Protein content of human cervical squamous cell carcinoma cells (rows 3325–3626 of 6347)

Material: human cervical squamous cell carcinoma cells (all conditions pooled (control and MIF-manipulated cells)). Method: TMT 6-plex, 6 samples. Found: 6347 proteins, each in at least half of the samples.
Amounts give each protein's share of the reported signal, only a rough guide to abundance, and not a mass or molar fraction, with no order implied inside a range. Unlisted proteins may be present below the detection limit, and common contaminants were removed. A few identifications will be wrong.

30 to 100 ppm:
AAR2 – Protein AAR2 homolog
ABI1 – Abl interactor 1
ABRAXAS2 – BRISC complex subunit Abraxas 2
AC104389.5
AC138811.2
ACTR10 – Actin-related protein 10
ACYP2 – Acylphosphatase-2
ADD3 – Gamma-adducin
ADISSP – Adipose-secreted signaling protein
AFAP1 – Actin filament-associated protein 1
AFG2B – ATPase family gene 2 protein homolog B
AGA – N(4)-(beta-N-acetylglucosaminyl)-L-asparaginase
AGO1 – Protein argonaute-1
AGPAT3 – 1-acyl-sn-glycerol-3-phosphate acyltransferase gamma
AIMP2 – Aminoacyl tRNA synthase complex-interacting multifunctional protein 2
AKAP1 – A-kinase anchor protein 1, mitochondrial
AKT2 – RAC-beta serine/threonine-protein kinase
AL139011.2
ANK3 – Ankyrin-3
ANKRD44
ANO10 – Anoctamin-10
AP001781.2
AP1G2 – AP-1 complex subunit gamma-like 2
AP4B1 – AP-4 complex subunit beta-1
APOOL – MICOS complex subunit MIC27
APPL2 – DCC-interacting protein 13-beta
ARFGAP1 – ADP-ribosylation factor GTPase-activating protein 1
ARFGAP2 – ADP-ribosylation factor GTPase-activating protein 2
ARGLU1 – Arginine and glutamate-rich protein 1
ARHGDIB – Rho GDP-dissociation inhibitor 2
ARHGEF11 – Rho guanine nucleotide exchange factor 11
ARHGEF18
ARMC1 – Armadillo repeat-containing protein 1
ARMC8 – Armadillo repeat-containing protein 8
ARRB1 – Beta-arrestin-1
ARSA
ATP5MG – ATP synthase F(0) complex subunit g, mitochondrial
ATP5MPL
ATP9A – Probable phospholipid-transporting ATPase IIA
ATXN2 – Ataxin-2
AXL – Tyrosine-protein kinase receptor UFO
BICD2 – Protein bicaudal D homolog 2
BNIP1 – Vesicle transport protein SEC20
BPHL – Serine hydrolase BPHL
BRD8 – Bromodomain-containing protein 8
C11orf68 – UPF0696 protein C11orf68
CACNA2D1
CAMK1D – Calcium/calmodulin-dependent protein kinase type 1D
CAMK2G
CAMSAP2 – Calmodulin-regulated spectrin-associated protein 2
CBLL1 – E3 ubiquitin-protein ligase Hakai
CCDC86 – Coiled-coil domain-containing protein 86
CCDC9
CD276
CDC42 – Cell division control protein 42 homolog
CDK12 – Cyclin-dependent kinase 12
CDK5RAP1 – Mitochondrial tRNA methylthiotransferase CDK5RAP1
CDK5RAP2 – CDK5 regulatory subunit-associated protein 2
CENPC – Centromere protein C
CENPK – Centromere protein K
CEP170 – Centrosomal protein of 170 kDa
CGGBP1 – CGG triplet repeat-binding protein 1
CHMP2B – Charged multivesicular body protein 2b
CHMP3 – Charged multivesicular body protein 3
CIAO1 – Probable cytosolic iron-sulfur protein assembly protein CIAO1
CLCN7 – H(+)/Cl(-) exchange transporter 7
CLEC16A – Protein CLEC16A
CLP1
CNNM3 – Metal transporter CNNM3
COG8 – Conserved oligomeric Golgi complex subunit 8
CSTF2 – Cleavage stimulation factor subunit 2
CTH – Cystathionine gamma-lyase
CWC27 – Spliceosome-associated protein CWC27 homolog
CXXC1 – CXXC-type zinc finger protein 1
DAGLB – Diacylglycerol lipase-beta
DDHD1
DENND3
DHODH – Dihydroorotate dehydrogenase (quinone), mitochondrial
DHX32 – Putative pre-mRNA-splicing factor ATP-dependent RNA helicase DHX32
DNAJB4 – DnaJ homolog subfamily B member 4
DNAJC6 – Auxilin
DNM1 – Dynamin-1
DPY19L1
DROSHA – Ribonuclease 3
DYNLRB1
ECHDC1 – Ethylmalonyl-CoA decarboxylase
EMC7 – Endoplasmic reticulum membrane protein complex subunit 7
EMD – Emerin
EMSY – BRCA2-interacting transcriptional repressor EMSY
EPB41 – Protein 4.1
ERGIC2
ESYT1 – Extended synaptotagmin-1
ETHE1
EXOSC8 – Exosome complex component RRP43
FAM210A – Protein FAM210A
FAM98A – Protein FAM98A
FBXO7 – F-box only protein 7
FCF1 – rRNA-processing protein FCF1 homolog
FKBP2
FNDC3A – Fibronectin type-III domain-containing protein 3A
FPGT
FRYL – Protein furry homolog-like
GALK2 – N-acetylgalactosamine kinase
GCHFR – GTP cyclohydrolase 1 feedback regulatory protein
GGA1 – ADP-ribosylation factor-binding protein GGA1
GID8 – Glucose-induced degradation protein 8 homolog
GK – Glycerol kinase
GLE1 – mRNA export factor GLE1
GMFB
GNB2 – Guanine nucleotide-binding protein G(I)/G(S)/G(T) subunit beta-2
GOSR1
GPALPP1 – GPALPP motifs-containing protein 1
GSTZ1
GTF2A2 – Transcription initiation factor IIA subunit 2
H3-3A – Histone H3.3
HAUS3 – HAUS augmin-like complex subunit 3
HAUS6 – HAUS augmin-like complex subunit 6
HDAC3 – Histone deacetylase 3
HDHD2 – Haloacid dehalogenase-like hydrolase domain-containing protein 2
HDHD5 – Haloacid dehalogenase-like hydrolase domain-containing 5
HIRIP3 – HIRA-interacting protein 3
HOOK3 – Protein Hook homolog 3
HPS3 – BLOC-2 complex member HPS3
HPS5 – BLOC-2 complex member HPS5
HSPA13 – Heat shock 70 kDa protein 13
IFI30 – Gamma-interferon-inducible lysosomal thiol reductase
IMPA2 – Inositol monophosphatase 2
INTS6 – Integrator complex subunit 6
JUND – Transcription factor JunD
KDM5C – Lysine-specific demethylase 5C
KEAP1 – Kelch-like ECH-associated protein 1
KGD4 – Alpha-ketoglutarate dehydrogenase component 4
KLHDC4 – Kelch domain-containing protein 4
KLHL36 – Kelch-like protein 36
KPNA1 – Importin subunit alpha-5
LAMTOR1 – Ragulator complex protein LAMTOR1
LSM7 – U6 snRNA-associated Sm-like protein LSm7
LYPLAL1 – Lysophospholipase-like protein 1
MAN1B1 – Endoplasmic reticulum mannosyl-oligosaccharide 1,2-alpha-mannosidase
MAP2K4 – Dual specificity mitogen-activated protein kinase kinase 4
MAPKAPK2 – MAP kinase-activated protein kinase 2
MBD2 – Methyl-CpG-binding domain protein 2
MBD4 – Methyl-CpG-binding domain protein 4
MCFD2 – Multiple coagulation factor deficiency protein 2
MCL1 – Induced myeloid leukemia cell differentiation protein Mcl-1
METTL13 – eEF1A lysine and N-terminal methyltransferase
MFAP1 – Microfibrillar-associated protein 1
MGME1 – Mitochondrial genome maintenance exonuclease 1
MGST1 – Microsomal glutathione S-transferase 1
MGST3
MND1 – Meiotic nuclear division protein 1 homolog
MORC3 – MORC family CW-type zinc finger protein 3
MPHOSPH10 – U3 small nucleolar ribonucleoprotein protein MPP10
MPHOSPH6 – M-phase phosphoprotein 6
MPHOSPH8 – M-phase phosphoprotein 8
MPRIP
MRPL10 – Large ribosomal subunit protein uL10m
MRPL12 – Large ribosomal subunit protein bL12m
MRPL15 – Large ribosomal subunit protein uL15m
MRPL24 – Large ribosomal subunit protein uL24m
MRPL27 – Large ribosomal subunit protein bL27m
MRPL43 – Large ribosomal subunit protein mL43
MRPL46 – Large ribosomal subunit protein mL46
MRPS25 – Small ribosomal subunit protein mS25
MTCH1
MTIF2 – Translation initiation factor IF-2, mitochondrial
MTR – Methionine synthase
MTSS2 – Protein MTSS 2
NAGK – N-acetyl-D-glucosamine kinase
NCAPH2 – Condensin-2 complex subunit H2
NCBP2 – Nuclear cap-binding protein subunit 2
NCBP3 – Nuclear cap-binding protein subunit 3
NDRG3
NDUFB3 – NADH dehydrogenase [ubiquinone] 1 beta subcomplex subunit 3
NEK7 – Serine/threonine-protein kinase Nek7
NISCH – Nischarin
NOP53 – Ribosome biogenesis protein NOP53
NPTN – Neuroplastin
NUDT9 – ADP-ribose pyrophosphatase, mitochondrial
NUF2 – Kinetochore protein Nuf2
OGFR – Opioid growth factor receptor
OSBPL2 – Oxysterol-binding protein-related protein 2
PABPN1 – Polyadenylate-binding protein 2
PAFAH1B2 – Platelet-activating factor acetylhydrolase IB subunit alpha2
PAK1 – Serine/threonine-protein kinase PAK 1
PCIF1 – mRNA (2'-O-methyladenosine-N(6)-)-methyltransferase
PCSK9 – Proprotein convertase subtilisin/kexin type 9
PDLIM4 – PDZ and LIM domain protein 4
PDLIM7 – PDZ and LIM domain protein 7
PEX11B – Peroxisomal membrane protein 11B
PEX14 – Peroxisomal membrane protein PEX14
PHACTR4 – Phosphatase and actin regulator 4
PHLDB2 – Pleckstrin homology-like domain family B member 2
PLEKHA5 – Pleckstrin homology domain-containing family A member 5
PNPO – Pyridoxine-5'-phosphate oxidase
POLR1E – DNA-directed RNA polymerase I subunit RPA49
POLR1G – DNA-directed RNA polymerase I subunit RPA34
POLR2I – DNA-directed RNA polymerase II subunit RPB9
POLR2J – DNA-directed RNA polymerase II subunit RPB11-a
PPIE – Peptidyl-prolyl cis-trans isomerase E
PPM1A – Protein phosphatase 1A
PPP1R2 – Protein phosphatase inhibitor 2
PRKAB1 – 5'-AMP-activated protein kinase subunit beta-1
PRPF18 – Pre-mRNA-splicing factor 18
PRTFDC1 – Phosphoribosyltransferase domain-containing protein 1
PRXL2A – Peroxiredoxin-like 2A
PSMB10 – Proteasome subunit beta type-10
PSMB9 – Proteasome subunit beta type-9
PTRH2
PUM2 – Pumilio homolog 2
PVR
RAB5C – Ras-related protein Rab-5C
RAB8A – Ras-related protein Rab-8A
RABAC1 – Prenylated Rab acceptor protein 1
RANBP9 – Ran-binding protein 9
RB1 – Retinoblastoma-associated protein
RBBP9 – Serine hydrolase RBBP9
RBCK1 – RanBP-type and C3HC4-type zinc finger-containing protein 1
RBM3 – RNA-binding protein 3
RBM33 – RNA-binding protein 33
RCCD1 – RCC1 domain-containing protein 1
RFX1 – MHC class II regulatory factor RFX1
RHOT2 – Mitochondrial Rho GTPase 2
RMND1
RPS20 – Small ribosomal subunit protein uS10
RPS28 – Small ribosomal subunit protein eS28
RPS6KB1 – Ribosomal protein S6 kinase beta-1
RRP15 – RRP15-like protein
RSPRY1 – RING finger and SPRY domain-containing protein 1
RTN4IP1 – NAD(P)H oxidoreductase RTN4IP1, mitochondrial
RXRA – Retinoic acid receptor RXR-alpha
SAMHD1 – Deoxynucleoside triphosphate triphosphohydrolase SAMHD1
SAR1B – Small COPII coat GTPase SAR1B
SCAF8
SCO2 – Protein SCO2 homolog, mitochondrial
SELENOF – Selenoprotein F
SETD2 – Histone-lysine N-methyltransferase SETD2
SETDB1 – Histone-lysine N-methyltransferase SETDB1
SETX – Probable helicase senataxin
SH3BGRL3 – SH3 domain-binding glutamic acid-rich-like protein 3
SIAE – Sialate O-acetylesterase
SKP2
SLC16A3 – Monocarboxylate transporter 4
SLC1A4 – Neutral amino acid transporter A
SLFN5 – Schlafen family member 5
SMAP1 – Stromal membrane-associated protein 1
SPAG1 – Sperm-associated antigen 1
SPRYD4 – SPRY domain-containing protein 4
SRSF4 – Serine/arginine-rich splicing factor 4
SRXN1 – Sulfiredoxin-1
STK26
STRIP1 – Striatin-interacting protein 1
STX12 – Syntaxin-12
STX5 – Syntaxin-5
TACC3 – Transforming acidic coiled-coil-containing protein 3
TAF6 – Transcription initiation factor TFIID subunit 6
TAOK3 – Serine/threonine-protein kinase TAO3
TBC1D10B – TBC1 domain family member 10B
TBC1D24
TCF20
TCIRG1 – V-type proton ATPase 116 kDa subunit a 3
TEAD1 – Transcriptional enhancer factor TEF-1
TFCP2 – Alpha-globin transcription factor CP2
TMED5 – Transmembrane emp24 domain-containing protein 5
TMEM201 – Transmembrane protein 201
TMX2 – Thioredoxin-related transmembrane protein 2
TOE1 – Target of EGR1 protein 1
TOP3A
TOPBP1 – DNA topoisomerase 2-binding protein 1
TOR1B – Torsin-1B
TPRKB – EKC/KEOPS complex subunit TPRKB
TRA2B – Transformer-2 protein homolog beta
TRAPPC10 – Trafficking protein particle complex subunit 10
TRAPPC9
TRMT5 – tRNA (guanine(37)-N(1))-methyltransferase
TTC33 – Tetratricopeptide repeat protein 33
TUBB6 – Tubulin beta-6 chain
UBQLN1 – Ubiquilin-1
UBR2 – E3 ubiquitin-protein ligase UBR2
ULBP2 – UL16-binding protein 2
VANGL1 – Vang-like protein 1
VCPIP1 – Deubiquitinating protein VCPIP1
VKORC1L1
VPS26B – Vacuolar protein sorting-associated protein 26B
VPS51 – Vacuolar protein sorting-associated protein 51 homolog
WDR55 – WD repeat-containing protein 55
WDR83 – WD repeat domain-containing protein 83
WDR89 – WD repeat-containing protein 89
WRN – Bifunctional 3'-5' exonuclease/ATP-dependent helicase WRN
YAP1 – Transcriptional coactivator YAP1
YBX1 – Y-box-binding protein 1
YEATS4 – YEATS domain-containing protein 4
ZBED1 – E3 SUMO-protein ligase ZBED1
ZFPL1 – Zinc finger protein-like 1
ZMYM2 – Zinc finger MYM-type protein 2
ZNF148 – Zinc finger protein 148
ZNF207 – BUB3-interacting and GLEBS motif-containing protein ZNF207
ZNF24 – Zinc finger protein 24
ZNFX1 – NFX1-type zinc finger-containing protein 1
ZNG1B – Zinc-regulated GTPase metalloprotein activator 1B
ZNHIT6 – Box C/D snoRNA protein 1
ZNRF2 – E3 ubiquitin-protein ligase ZNRF2